Protein abundance in human PC9 lung adenocarcinoma cells (rows 1–221 of 9093)

PC9 is a widely used human lung adenocarcinoma cell line of epithelial origin. Whole-cell lysates were analysed by label-free data-independent acquisition mass spectrometry. The cells came from an experiment that knocked down VCX, an X-linked gene normally expressed mainly in testis, and this list pools knockdown and negative-control cells.

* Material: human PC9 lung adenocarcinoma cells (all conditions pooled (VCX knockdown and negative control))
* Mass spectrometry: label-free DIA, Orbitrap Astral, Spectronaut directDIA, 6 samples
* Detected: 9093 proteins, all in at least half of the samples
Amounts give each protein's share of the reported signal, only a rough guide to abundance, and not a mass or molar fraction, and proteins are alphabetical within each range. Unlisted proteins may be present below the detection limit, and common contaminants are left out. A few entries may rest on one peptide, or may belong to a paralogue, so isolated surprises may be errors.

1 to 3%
* 106775678 (histone H2A type 2-A)
* 18105048 (histone H2B type 1-K)
* 4501885 (actin, cytoplasmic 1)

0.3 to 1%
* 11415030 (histone H4)
* 14043072 (heterogeneous nuclear ribonucleoproteins A2/B1 isoform B1)
* 156071459 (ADP/ATP translocase 2)
* 24234699 (keratin, type I cytoskeletal 19)
* 294459921 (ubiquitin-40S ribosomal protein S27a precursor)
* 372466572 (keratin, type II cytoskeletal 8 isoform 1)
* 40354195 (keratin, type I cytoskeletal 18)
* 4503471 (elongation factor 1-alpha 1)
* 4504523 (10 kDa heat shock protein, mitochondrial)
* 67782365 (keratin, type II cytoskeletal 7)

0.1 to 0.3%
* 10440560 (histone H3.1)
* 10835063 (nucleophosmin isoform 1)
* 10863927 (peptidyl-prolyl cis-trans isomerase A)
* 108773793 (glucose-6-phosphate 1-dehydrogenase isoform b)
* 11386147 (proactivator polypeptide isoform a preproprotein)
* 116063573 (filamin-A isoform 1)
* 117190192 (heterogeneous nuclear ribonucleoproteins C1/C2 isoform a)
* 11968182 (40S ribosomal protein S18)
* 12025678 (alpha-actinin-4)
* 12667788 (myosin-9)
* 14043070 (heterogeneous nuclear ribonucleoprotein A1 isoform b)
* 14110414 (heterogeneous nuclear ribonucleoprotein D0 isoform c)
* 14141161 (heterogeneous nuclear ribonucleoprotein U isoform b)
* 14141193 (40S ribosomal protein S9)
* 14165439 (heterogeneous nuclear ribonucleoprotein K isoform a)
* 14277700 (40S ribosomal protein S12)
* 15055539 (40S ribosomal protein S2)
* 153792590 (heat shock protein HSP 90-alpha isoform 1)
* 15431301 (60S ribosomal protein L7)
* 155722983 (heat shock protein 75 kDa, mitochondrial isoform 1 precursor)
* 16117796 (60S ribosomal protein L36)
* 16306566 (histone H2B type 1-O)
* 16507237 (78 kDa glucose-regulated protein precursor)
* 167466173 (heat shock 70 kDa protein 1A/1B)
* 16933546 (60S acidic ribosomal protein P0)
* 17017988 (cytochrome c oxidase subunit 5B, mitochondrial precursor)
* 17105394 (60S ribosomal protein L23a)
* 193794814 (fructose-bisphosphate aldolase A isoform 1)
* 19920317 (cytoskeleton-associated protein 4)
* 20070125 (protein disulfide-isomerase precursor)
* 20127499 (serine/arginine-rich splicing factor 6)
* 209862831 (annexin A2 isoform 2)
* 209862837 (epoxide hydrolase 1 precursor)
* 209862851 (plastin-3 isoform 1)
* 21040371 (ATP-dependent RNA helicase DDX39A)
* 21327701 (TATA-binding protein-associated factor 2N isoform 1)
* 21328448 (14-3-3 protein beta/alpha)
* 21361657 (protein disulfide-isomerase A3 precursor)
* 21735621 (malate dehydrogenase, mitochondrial precursor)
* 219555712 (eukaryotic translation initiation factor 5A-1 isoform B)
* 221307584 (prohibitin-2 isoform 1)
* 22208971 (high mobility group protein HMG-I/HMG-Y isoform a)
* 222144326 (myosin regulatory light chain 12B)
* 224028246 (non-POU domain-containing octamer-binding protein isoform 1)
* 224586884 (Y-box-binding protein 3 isoform b)
* 226246671 (40S ribosomal protein S20 isoform 1)
* 228008291 (heterogeneous nuclear ribonucleoprotein Q isoform 1)
* 24234688 (stress-70 protein, mitochondrial precursor)
* 24234750 (interleukin enhancer-binding factor 3 isoform a)
* 251831110 (cytochrome c oxidase subunit II)
* 260099723 (L-lactate dehydrogenase A chain isoform 3)
* 27436946 (lamin isoform A)
* 296317339 (voltage-dependent anion-selective channel protein 2 isoform 2)
* 29788785 (tubulin beta chain)
* 306482694 (serine/arginine-rich splicing factor 7 isoform 2)
* 31621305 (leucine-rich PPR motif-containing protein, mitochondrial precursor)
* 320461711 (peroxiredoxin-1)
* 32189394 (ATP synthase subunit beta, mitochondrial precursor)
* 33286418 (pyruvate kinase isozymes M1/M2 isoform a)
* 34147513 (ras-related protein Rab-7a)
* 34147630 (elongation factor Tu, mitochondrial precursor)
* 34419635 (heat shock 70 kDa protein 6)
* 34740329 (heterogeneous nuclear ribonucleoprotein A3)
* 351721296 (protein SET isoform 3)
* 358356404 (60S ribosomal protein L15 isoform 1)
* 374532775 (alpha-mannosidase 2C1 isoform 2)
* 378548190 (40S ribosomal protein S3 isoform 1)
* 381342476 (heterogeneous nuclear ribonucleoprotein H)
* 38327625 (citrate synthase, mitochondrial precursor)
* 384475521 (transketolase isoform 2)
* 40254924 (leucine-rich repeat-containing protein 59)
* 410169807 (aldo-keto reductase family 1 member C2-like isoform 1)
* 41322916 (plectin isoform 1)
* 41399285 (60 kDa heat shock protein, mitochondrial)
* 431822403 (heat shock protein HSP 90-beta isoform a)
* 4501891 (alpha-actinin-1 isoform b)
* 4502981 (cytochrome c oxidase subunit 4 isoform 1, mitochondrial precursor)
* 4503143 (cathepsin D preproprotein)
* 4503481 (elongation factor 1-gamma)
* 4503529 (eukaryotic initiation factor 4A-I isoform 1)
* 4503571 (alpha-enolase isoform 1)
* 4503609 (electron transfer flavoprotein subunit beta isoform 1)
* 4503841 (X-ray repair cross-complementing protein 6)
* 4504183 (glutathione S-transferase P)
* 4504255 (histone H2A.Z)
* 4504981 (galectin-1)
* 4505773 (prohibitin)
* 4506467 (radixin isoform 2)
* 4506597 (60S ribosomal protein L12)
* 4506605 (60S ribosomal protein L23)
* 4506623 (60S ribosomal protein L27)
* 4506625 (60S ribosomal protein L27a)
* 4506671 (60S acidic ribosomal protein P2)
* 4506691 (40S ribosomal protein S16)
* 4506695 (40S ribosomal protein S19)
* 4506699 (40S ribosomal protein S21)
* 4506707 (40S ribosomal protein S25)
* 4506743 (40S ribosomal protein S8)
* 4506761 (protein S100-A10)
* 4506901 (serine/arginine-rich splicing factor 3)
* 4507115 (fascin)
* 4507677 (endoplasmin precursor)
* 4507879 (voltage-dependent anion-selective channel protein 1)
* 4557809 (ornithine aminotransferase, mitochondrial isoform 1 precursor)
* 46367787 (polyadenylate-binding protein 1)
* 4758138 (probable ATP-dependent RNA helicase DDX5)
* 4758950 (peptidyl-prolyl cis-trans isomerase B precursor)
* 4758988 (ras-related protein Rab-1A isoform 1)
* 4826898 (profilin-1)
* 4826998 (splicing factor, proline- and glutamine-rich)
* 4885049 (actin, alpha cardiac muscle 1 proprotein)
* 4885379 (histone H1.4)
* 5031635 (cofilin-1)
* 5031987 (peptidyl-prolyl cis-trans isomerase F, mitochondrial precursor)
* 50345984 (ATP synthase subunit alpha, mitochondrial isoform a precursor)
* 50659095 (nucleolar RNA helicase 2 isoform 1)
* 5453555 (GTP-binding nuclear protein Ran)
* 55956788 (nucleolin)
* 57013276 (tubulin alpha-1B chain)
* 5729877 (heat shock cognate 71 kDa protein isoform 1)
* 5902076 (serine/arginine-rich splicing factor 1 isoform 1)
* 59859885 (40S ribosomal protein SA)
* 61743954 (neuroblast differentiation-associated protein AHNAK isoform 1)
* 65506891 (4F2 cell-surface antigen heavy chain isoform c)
* 66933005 (calnexin precursor)
* 67189747 (60S ribosomal protein L6)
* 68160922 (40S ribosomal protein S14)
* 71979932 (large neutral amino acids transporter small subunit 1)
* 7669492 (glyceraldehyde-3-phosphate dehydrogenase isoform 1)

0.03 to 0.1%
* 100913206 (ATP-dependent RNA helicase A)
* 10190712 (protein S100-A14)
* 11128019 (cytochrome c)
* 114155140 (tropomyosin alpha-3 chain isoform 1)
* 116284396 (myosin-14 isoform 1)
* 12056465 (rRNA 2'-O-methyltransferase fibrillarin)
* 122937227 (U2 snRNP-associated SURP motif-containing protein)
* 124494254 (proliferation-associated protein 2G4)
* 13654237 (DNA-dependent protein kinase catalytic subunit isoform 1)
* 14141152 (heterogeneous nuclear ribonucleoprotein M isoform a)
* 14141168 (poly(rC)-binding protein 2 isoform a)
* 14591909 (60S ribosomal protein L5)
* 148613856 (probable ATP-dependent RNA helicase DDX17 isoform 3)
* 151101404 (prothymosin alpha isoform 2)
* 15431288 (60S ribosomal protein L10a)
* 15431290 (60S ribosomal protein L11 isoform 1)
* 15431297 (60S ribosomal protein L13 isoform 1)
* 16579885 (60S ribosomal protein L4)
* 167614506 (plastin-2)
* 17158044 (40S ribosomal protein S6)
* 18375676 (regulator of nonsense transcripts 2)
* 190358517 (ras-related protein Rab-11B)
* 190885499 (cytochrome c oxidase subunit 5A, mitochondrial precursor)
* 19923315 (serine hydroxymethyltransferase, mitochondrial isoform 1 precursor)
* 19923748 (dihydrolipoyllysine-residue succinyltransferase component of 2-oxoglutarate dehydrogenase complex, mitochondrial isoform 1 precursor)
* 20070197 (dolichyl-diphosphooligosaccharide--protein glycosyltransferase 48 kDa subunit precursor)
* 20357529 (guanine nucleotide-binding protein G(I)/G(S)/G(T) subunit beta-2)
* 208431833 (polyadenylate-binding protein 4 isoform 1)
* 213511508 (B-cell receptor-associated protein 31 isoform a)
* 21361091 (ubiquitin carboxyl-terminal hydrolase isozyme L1)
* 223468663 (aldo-keto reductase family 1 member B10)
* 23110935 (proteasome subunit alpha type-1 isoform 1)
* 23308579 (prostaglandin E synthase 3)
* 24234747 (interleukin enhancer-binding factor 2 isoform 1)
* 24431935 (reticulon-4 isoform A)
* 24497583 (aldo-keto reductase family 1 member C3 isoform 1)
* 24638454 (sarcoplasmic/endoplasmic reticulum calcium ATPase 2 isoform b)
* 291575128 (L-lactate dehydrogenase B chain)
* 304555583 (elongation factor 1-delta isoform 1)
* 313569776 (60S ribosomal protein L17 isoform a)
* 314122177 (calumenin isoform c precursor)
* 354459354 (ras-related protein Rap-1b isoform 3)
* 384475517 (triosephosphate isomerase isoform 3)
* 4502101 (annexin A1)
* 4502107 (annexin A5)
* 4502491 (complement component 1 Q subcomponent-binding protein, mitochondrial precursor)
* 4502643 (T-complex protein 1 subunit zeta isoform a)
* 4503659 (ubiquitin-like protein fubi and ribosomal protein S30 precursor)
* 4504041 (guanine nucleotide-binding protein G(i) subunit alpha-2 isoform 1)
* 4506607 (60S ribosomal protein L18 isoform 1)
* 4506613 (60S ribosomal protein L22 proprotein)
* 4506633 (60S ribosomal protein L31 isoform 1)
* 4506661 (60S ribosomal protein L7a)
* 4506685 (40S ribosomal protein S13)
* 4506723 (40S ribosomal protein S3a isoform 1)
* 4506725 (40S ribosomal protein S4, X isoform X isoform)
* 4506741 (40S ribosomal protein S7)
* 47132595 (phosphate carrier protein, mitochondrial isoform b precursor)
* 4757900 (calreticulin precursor)
* 4758304 (protein disulfide-isomerase A4 precursor)
* 48255891 (glucosidase 2 subunit beta isoform 2 precursor)
* 4885381 (histone H1.5)
* 5031973 (protein disulfide-isomerase A6 precursor)
* 5032057 (protein S100-A11)
* 50592994 (thioredoxin isoform 1)
* 51317376 (NHP2-like protein 1)
* 5174447 (guanine nucleotide-binding protein subunit beta-2-like 1)
* 5454052 (14-3-3 protein sigma)
* 55749531 (splicing factor 3B subunit 2)
* 5802974 (thioredoxin-dependent peroxide reductase, mitochondrial isoform a precursor)
* 5803225 (14-3-3 protein epsilon)
* 6005926 (splicing factor U2AF 65 kDa subunit isoform a)
* 66392203 (NME1-NME2 protein)
* 6912634 (60S ribosomal protein L13a isoform 1)
* 73486658 (aspartate aminotransferase, mitochondrial precursor)
* 7705813 (60S ribosomal protein L26-like 1)
* 7705851 (coiled-coil-helix-coiled-coil-helix domain-containing protein 2, mitochondrial precursor)
* 88999583 (myosin light polypeptide 6 isoform 2)
* 94721252 (vesicle-associated membrane protein-associated protein A isoform 2)

The most abundant proteins are cytoskeletal actin, core histones, translation elongation factors and chaperones, as expected for a proliferating cultured line. Keratins 8, 18, 19 and 7 rank near the top, consistent with the simple-epithelial character of lung adenocarcinoma cells.